## Rattus norvegicus Gamma-aminobutyric acid receptor subunit beta-1 (Gabrb1)

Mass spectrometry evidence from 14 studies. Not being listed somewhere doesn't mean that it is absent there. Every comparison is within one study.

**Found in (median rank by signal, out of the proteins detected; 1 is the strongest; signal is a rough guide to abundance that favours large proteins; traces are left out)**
  frontal cortex | no. 710 of 4800 (1 study)
  hippocampus | no. 1800 of 6400 (4 studies, 960 to 2900)
  medial amygdala | no. 1900 of 4500 (1 study)
  brain | no. 2000 of 3600 (4 studies, 1300 to 2500)
  lateral septum | no. 2200 of 3800 (1 study)
  spinal cord | no. 3200 of 6700 (2 studies, 2200 to 4200)

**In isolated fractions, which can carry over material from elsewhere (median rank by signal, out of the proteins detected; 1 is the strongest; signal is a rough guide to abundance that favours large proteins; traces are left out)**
  cortical neurons, cell surface | no. 170 of 830 (1 study)